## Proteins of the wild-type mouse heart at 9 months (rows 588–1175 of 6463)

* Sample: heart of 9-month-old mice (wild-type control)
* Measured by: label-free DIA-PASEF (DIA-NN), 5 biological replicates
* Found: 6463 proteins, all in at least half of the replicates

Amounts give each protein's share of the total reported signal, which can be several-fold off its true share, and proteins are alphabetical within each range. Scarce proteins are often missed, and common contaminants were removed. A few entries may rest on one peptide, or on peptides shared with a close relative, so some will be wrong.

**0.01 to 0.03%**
Gene	Protein id
Abcb10	Q9JI39
Abcb7	Q61102
Abcb9	Q9JJ59
Abcd3	P55096
Abce1	P61222
Abhd11	Q8K4F5
Acaa1a	Q921H8
Acaca	Q5SWU9
Acot9	Q9R0X4
Acsf2	Q8VCW8
Actr1b	Q8R5C5
Actr3	Q99JY9
Adh5	P28474
Adsl	P54822
Adss1	P28650
Afg1l	Q3V384
Agpat3	Q9D517
Ahsg	P29699
Akr1a1	Q9JII6
Akr1e2	Q9DCT1
Akr7a2	Q8CG76
Aldh1a1	P24549
Aldh7a1	Q9DBF1
Amacr	O09174
Amer2	Q8CCJ4
Ank2	Q8C8R3
Anp32a	O35381
Anxa11	P97384
Anxa3	O35639
Anxa7	Q07076
Ap2a2	P17427
Ap2b1	Q9DBG3
Apeh	Q8R146
Apobec2	Q9WV35
Apoc1	P34928
Apoe	P08226
Aqp1	Q02013
Arf2	Q8BSL7
Arf5	P84084
Arhgdia	Q99PT1
Arl6ip5	Q8R5J9
Arl8b	Q9CQW2
Arpc2	Q9CVB6
Arpp19	P56212
Asph	Q8BSY0
Asrgl1	Q8C0M9
Atad1	Q9D5T0
Atad3a	Q925I1
Atp6v1a	P50516
Atpaf1	Q811I0
Bcam	Q9R069
Bcl2l13	P59017
Bcs1l	Q9CZP5
Blvra	Q9CY64
Bpgm	P15327
Bzw2	Q2L4X1
C1qbp	O35658
C4b	P01029
Ca1	P13634
Cab39	Q06138
Cald1	E9QA16
Camk2d	Q6PHZ2
Cand1	Q6ZQ38
Cap2	Q9CYT6
Capza2	P47754
Cars2	Q8BYM8
Cbr4	Q91VT4
Ccdc141	E9Q8Q6
Cct2	P80314
Cct4	P80315
Cct5	P80316
Cct6a	P80317
Cct7	P80313
Cdc42	P60766
Cfh	P06909
Cfl1	P18760
Cfl2	P45591
Clic4	Q9QYB1
Cltb	Q6IRU5
Clybl	Q8R4N0
Cmbl	Q8R1G2
Cmpk1	Q9DBP5
Cndp2	Q9D1A2
Col1a1	P11087
Col4a2	P08122
Comt	O88587
Copa	Q8CIE6
Copb2	O55029
Coq3	Q8BMS4
Coq5	Q9CXI0
Coq7	P97478
Cox20	Q9D7J4
Cox6a1	P43024
Cse1l	Q9ERK4
Cyb5a	P56395
Cyb5b	Q9CQX2
Dcn	P28654
Dctn1	O08788
Dctn2	Q99KJ8
Ddx1	Q91VR5
Ddx3x	Q62167
Ddx5	Q61656
Dhdh	Q9DBB8
Dhx9	O70133
Dnaja2	Q9QYJ0
Dnajc11	Q5U458
Dnm2	P39054
Dpep1	P31428
Dsg2	O55111
Dst	Q91ZU6
Dstn	Q9R0P5
Dync1li1	Q8R1Q8
Dynll2	Q9D0M5
Echdc3	Q9D7J9
Ecpas	Q6PDI5
Eea1	Q8BL66
Eif1	P48024
Eif3b	Q8JZQ9
Eif3c	Q8R1B4
Eif3l	Q8QZY1
Eml2	Q7TNG5
Endog	O08600
Epb41	P48193
Ephx1	Q9D379
Ethe1	Q9DCM0
F2	P19221
Fah	P35505
Fahd1	Q8R0F8
Fermt2	Q8CIB5
Flad1	Q8R123
Fxn	O35943
Fxyd1	Q9Z239
G3bp1	P97855
Ganab	Q8BHN3
Gars1	Q9CZD3
Gart	Q64737
Gc	P21614
Gcn1	E9PVA8
Gda	Q9R111
Get3	O54984
Gfm2	Q8R2Q4
Gimap4	Q99JY3
Gk	Q64516
Glrx3	Q9CQM9
Gm12258	Q5NC63
Gnas	Q6R0H7
Gnb2	P62880
Golga4	Q91VW5
Gpd1l	Q3ULJ0
Gpd2	Q64521
Gpt	Q8QZR5
Gpx1	P11352
Gpx4	O70325
Grb2	Q60631
Grpel1	Q99LP6
Gsn	P13020
Gstm5	P48774
Gstz1	Q9WVL0
Gyg1	Q9R062
H1-0	P10922
H2-Q10	P01898
H2ac4/H2ac6/H2ac7/…	C0HKE1
Hagh	Q99KB8
Hars1	Q61035
Hbb-b2	P02089
Hccs	P53702
Hdgf	P51859
Hdlbp	Q8VDJ3
Hnrnpa1	P49312
Hnrnpa3	Q8BG05
Hnrnpab	Q99020
Hnrnpd	Q60668
Hnrnph1	O35737
Hnrnpl	Q8R081
Hnrnpm	Q9D0E1
Hrg	Q9ESB3
Hspa12b	Q9CZJ2
Hspb2	Q99PR8
Hspb7	P35385
Huwe1	Q7TMY8
Ide	Q9JHR7
Ilk	O55222
Inhca	Q9DBD0
Ipo5	Q8BKC5
Iqgap1	Q9JKF1
Itih4	A6X935
Kars1	Q99MN1
Kif5b	Q61768
Klhl41	A2AUC9
Ktn1	Q61595
Kyat1	Q8BTY1
L2hgdh	Q91YP0
Lama4	P97927
Lama5	Q61001
Lars2	Q8VDC0
Lcp1	Q61233
Limch1	Q3UH68
Lman2	Q9DBH5
Lmnb1	P14733
Lmnb2	P21619
Lmo7	F6VG99
Lpl	P11152
Lrpap1	P55302
Lta4h	P24527
Macf1	Q9QXZ0
Macroh2a1	Q9QZQ8
Mapk1	P63085
Mapk14	P47811
Mars1	Q68FL6
Matr3	Q8K310
Mcee	Q9D1I5
Mecr	Q9DCS3
Mfn1	Q811U4
Mgll	O35678
Mlip	Q5FW52
Mmab	Q9D273
Mrps34	Q9JIK9
Msra	Q9D6Y7
Msrb2	Q78J03
Mtatp6	P00848
Mthfd1	Q922D8
Mtnd4	P03911
Mtnd5	P03921
Mvp	Q9EQK5
Myh13	B1AR69
Myl12a	Q6ZWQ9
Myl4	P09541
Myl9	Q9CQ19
Myo18a	Q9JMH9
Nadk2	Q8C5H8
Nap1l4	Q78ZA7
Naxd	Q9CZ42
Naxe	Q8K4Z3
Ndufb2	Q9CPU2
Nedd4	P46935
Nfs1	Q9Z1J3
Nfu1	Q9QZ23
Nherf2	Q9JHL1
Nid2	O88322
Nit2	Q9JHW2
Nlrx1	Q3TL44
Nmnat3	Q99JR6
Nqo1	Q64669
Nqo2	Q9JI75
Nrap	Q80XB4
Nsfl1c	Q9CZ44
Nt5c3a	Q9D020
Nucb1	Q02819
Nudt8	Q9CR24
Ola1	Q9CZ30
Osbp	Q3B7Z2
Otub1	Q7TQI3
Oxnad1	Q8VE38
Pa2g4	P50580
Pabpc4	A3KFU5
Pacsin2	Q9WVE8
Pacsin3	Q99JB8
Paics	Q9DCL9
Pcbp1	P60335
Pcmt1	P23506
Pdp1	Q3UV70
Pdpr	Q7TSQ8
Pfkl	P12382
Pgd	Q9DCD0
Pgls	Q9CQ60
Plaa	P27612
Plg	P20918
Plpbp	Q9Z2Y8
Pmpcb	Q9CXT8
Pnpt1	Q8K1R3
Por	P37040
Ppa1	Q9D819
Ppib	P24369
Ppif	Q99KR7
Ppp1r3a	Q99MR9
Ppp2ca	P63330
Prep	Q9QUR6
Prkacb	P68181
Prkar1a	Q9DBC7
Prkar2a	P12367
Prpf8	Q99PV0
Prxl2b	Q9DB60
Psap	Q61207
Psma1	Q9R1P4
Psma7	Q9Z2U0
Psmb1	O09061
Psmb5	O55234
Psmc2	P46471
Psmc3	O88685
Psmc5	P62196
Psmc6	P62334
Psmd11	Q8BG32
Psmd13	Q9WVJ2
Psmd6	Q99JI4
Ptges2	Q8BWM0
Q3U452	Q3U452
Qars1	Q8BML9
Qdpr	Q8BVI4
Rab14	Q91V41
Rab1b	Q9D1G1
Rab7a	P51150
Rac1	P63001
Rad23b	P54728
Rars1	Q9D0I9
Rbbp7	Q60973
Rhoa	Q9QUI0
Rmdn1	Q9DCV4
Rpl10a	P53026
Rpl13	P47963
Rpl14	Q9CR57
Rpl17	Q9CPR4
Rpl18a	P62717
Rpl26	P61255
Rpl27	P61358
Rpl27a	P14115
Rpl4	Q9D8E6
Rpl5	P47962
Rpl6	P47911
Rpl7a	P12970
Rpl8	P62918
Rplp0	P14869
Rplp2	P99027
Rpn1	Q91YQ5
Rps10	P63325
Rps11	P62281
Rps12	P63323
Rps13	P62301
Rps14	P62264
Rps15a	P62245
Rps16	P14131
Rps19	Q9CZX8
Rps2	P25444
Rps20	P60867
Rps6	P62754
Rps8	P62242
Rpsa	P14206
Rrbp1	Q99PL5
Rsu1	Q01730
Rtcb	Q99LF4
Rtn4	Q99P72
S100a10	P08207
Sacm1l	Q9EP69
Sar1b	Q9CQC9
Sccpdh	Q8R127
Sdhd	Q9CXV1
Sdr39u1	Q5M8N4
Sepsecs	Q6P6M7
Septin7	O55131
Serbp1	Q9CY58
Serhl	Q9EPB5
Serpinb6	Q60854
Sfpq	Q8VIJ6
Sgcd	P82347
Sgcg	P82348
Shmt2	Q9CZN7
Slc12a7	Q9WVL3
Slc16a1	P53986
Slc25a22	Q9D6M3
Slc25a42	Q8R0Y8
Slc27a1	Q60714
Slc8a1	P70414
Slirp	Q9D8T7
Smim20	D3Z7Q2
Snd1	Q78PY7
Snrnp200	Q6P4T2
Snta1	Q61234
Spag9	Q58A65
Spg7	Q3ULF4
Strn3	Q9ERG2
Supv3l1	Q80YD1
Syncrip	Q7TMK9
Synpo2	Q91YE8
Synpo2l	Q8BWB1
Tacc2	E9Q8T1
Taco1	Q8K0Z7
Tagln	P37804
Tagln2	Q9WVA4
Taldo1	Q93092
Tbrg4	Q91YM4
Tcap	O70548
Tecr	Q9CY27
Timm13	P62075
Tjp1	P39447
Tkt	P40142
Tmem143	Q8VD26
Tmem65	Q4VAE3
Tnxb	A0A5F8MPH8
Tomm20	Q9DCC8
Tomm70	Q9CZW5
Tpp2	Q64514
Tpr	F6ZDS4
Tpt1	P63028
Tst	P52196
Tuba1a	P68369
Tubb5	P99024
Txlnb	Q8VBT1
Txnl1	Q8CDN6
Ube2m	P61082
Ube2n	P61089
Ube2v2	Q9D2M8
Ubr4	A2AN08
Uchl3	Q9JKB1
Unc45b	Q8CGY6
Upf1	Q9EPU0
Uso1	Q9Z1Z0
Usp14	Q9JMA1
Utrn	E9Q6R7
Vars1	Q9Z1Q9
Vps13c	Q8BX70
Vps26a	P40336
Vps29	Q9QZ88
Vwa5a	Q99KC8
Wars1	P32921
Xdh	Q00519
Yars1	Q91WQ3

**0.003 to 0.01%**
Gene	Accession
Aars1	Q8BGQ7
Abcc9	P70170
Acp6	Q8BP40
Actr2	P61161
Acyp1	P56376
Adh1	P00329
Adhfe1	Q8R0N6
Akap1	O08715
Akap12	Q9WTQ5
Aldob	Q91Y97
Ap2a1	P17426
Ap2m1	P84091
Apob	E9Q414
Apoh	Q01339
Arpc1a	Q9R0Q6
Arpc3	Q9JM76
As3mt	Q91WU5
Atp5mf	P56135
Bag6	Q9Z1R2
Capn1	O35350
Capns1	O88456
Cast	P51125
Cavin4	A2AMM0
Cfb	P04186
Ckap4	Q8BMK4
Clpb	Q60649
Clta	O08585
Cobll1	Q3UMF0
Copb1	Q9JIF7
Cops2	P61202
Cpox	P36552
Crip1	P63254
Csde1	Q91W50
Cspg4	Q8VHY0
Ctnna3	Q65CL1
Ctnnd1	P30999
Cttn	Q60598
Cul1	Q9WTX6
Cul5	Q9D5V5
Dap3	Q9ER88
Ddost	O54734
Dhodh	O35435
Dhrs11	Q3U0B3
Dusp3	Q9D7X3
Eif2s3x	Q9Z0N1
Eif3e	P60229
Eif4a2	P10630
Eif4b	Q8BGD9
Eif4g2	Q62448
Elob	P62869
Epb41l2	O70318
Eppk1	Q8R0W0
Eps15l1	Q60902
Esyt1	Q3U7R1
Ezr	P26040
Fam210a	Q8BGY7
Farsb	Q9WUA2
Fasn	P19096
Fdxr	Q61578
Fhl1	P97447
Gdi1	P50396
Gnpat	P98192
Gps1	Q99LD4
Gsta3	P30115
Hdhd2	Q3UGR5
Hectd1	Q69ZR2
Hmgcl	P38060
Hp	Q61646
Hsd17b11	Q9EQ06
Htra2	Q9JIY5
Igh	Q58E56
Igkv10-96	A1A540
Isca2	Q9DCB8
Itih2	Q61703
Khsrp	Q3U0V1
Lars1	Q8BMJ2
Lasp1	Q61792
Lmod2	Q3UHZ5
Lrp1	Q91ZX7
Lypla1	P97823
Mipep	A6H611
Mpst	Q99J99
Mrpl13	Q9D1P0
Mrps22	Q9CXW2
mt-Co3	P00416
Mtx1	P47802
Myh14	Q6URW6
Mypn	Q5DTJ9
Ndufaf1	Q9CWX2
Ndufaf3	Q9JKL4
Ndufaf4	Q9D1H6
Nsf	P46460
Nt5dc3	Q3UHB1
Nudt7	Q99P30
Nup85	Q8R480
Nutf2	P61971
Oxsr1	Q6P9R2
Pabpc1	P29341
Pafah1b1	P63005
Pakap	O54931
Palld	Q9ET54
Palmd	Q9JHU2
Parvb	Q9ES46
Pdia4	P08003
Pdia6	Q922R8
Pdk4	O70571
Perm1	Q149B8
Phpt1	Q9DAK9
Plin5	Q8BVZ1
Pls3	Q99K51
Pmm2	Q9Z2M7
Pnp	P23492
Poldip2	Q91VA6
Ppp1r12a	Q9DBR7
Ppp1r7	Q3UM45
Ppp3ca	P63328
Prob1	Q3UKG2
Psma5	Q9Z2U1
Psmd12	Q9D8W5
Psmd7	P26516
Q61649	Q61649
Q8BPF4	Q8BPF4
Q8VE95	Q8VE95
Rab2a	P53994
Rab5b	P61021
Rap1b	Q99JI6
Rdx	P26043
Reep5	G3X8R0
Rhot1	Q8BG51
Rnpep	Q8VCT3
Rock2	P70336
Rpl12	P35979
Rpl23a	P62751
Rpl3l	E9PWZ3
Rps21	Q9CQR2
Rps25	P62852
Rps27	Q6ZWU9
Rps28	P62858
S100a6	P14069
Sars1	P26638
Sec31a	Q3UPL0
Serpinb6b	O08804
Serpinf2	Q61247
Sf3b1	Q99NB9
Skp1	Q9WTX5
Slc2a4	P14142
Spryd4	Q91WK1
Sri	Q6P069
Srsf1	Q6PDM2
St13	Q99L47
Stom	P54116
Tango2	P54797
Tars1	Q9D0R2
Tfam	P40630
Thbs1	P35441
Timm21	Q8CCM6
Tmem109	Q3UBX0
Tmem126a	Q9D8Y1
Tmpo	Q61029
Tom1	O88746
Tom1l2	Q5SRX1
Top2b	Q64511
Tpm4	Q6IRU2
Tsfm	Q9CZR8
Ttc38	A3KMP2
Tuba8	Q9JJZ2
Txndc17	Q9CQM5
Uggt1	Q6P5E4
Usp15	Q8R5H1
Vtn	P29788
Wiz	O88286
Xpo1	Q6P5F9
Ybx1	P62960